== eno101 (Enolase 1-1), Schizosaccharomyces pombe [P40370] ==

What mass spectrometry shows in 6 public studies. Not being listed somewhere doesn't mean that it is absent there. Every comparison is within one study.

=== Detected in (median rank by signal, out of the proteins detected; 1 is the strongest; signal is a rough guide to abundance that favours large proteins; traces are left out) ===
- cultured cells: rank 4 of 1800 (4 studies, 1 to 7)

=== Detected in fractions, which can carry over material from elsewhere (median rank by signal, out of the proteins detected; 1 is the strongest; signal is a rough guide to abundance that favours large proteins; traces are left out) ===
- cultured cells, culture medium: rank 3 of 2800 (1 study)

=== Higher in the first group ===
- Schizosaccharomyces pombe whole-cell lysates; phosphate-free medium for 8 h vs before starvation: 1.4-fold
- Schizosaccharomyces pombe whole-cell lysates; phosphate-free medium for 12 h vs before starvation: 1.5-fold
- Schizosaccharomyces pombe whole-cell lysates; phosphate-free medium for 24 h vs before starvation: 1.6-fold

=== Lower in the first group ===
- fission yeast p41-nmt1:slp1 cells grown in EMM; thiamine (6 h, slp1 repression) vs 0 h: 1.6-fold (n=4)